# Chlorocebus sabaeus CDC42BPA Non-specific serine/threonine protein kinase

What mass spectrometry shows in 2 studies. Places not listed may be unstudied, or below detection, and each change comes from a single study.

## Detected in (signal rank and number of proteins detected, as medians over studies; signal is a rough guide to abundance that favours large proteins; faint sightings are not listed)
• COS-7 cells: #3100 of 7900 (1 study)
• Vero E6 cells (Chlorocebus sabaeus with Severe acute respiratory syndrome coronavirus 2): #3700 of 6100 (1 study)
• Vero E6 cells: #3800 of 6100 (1 study)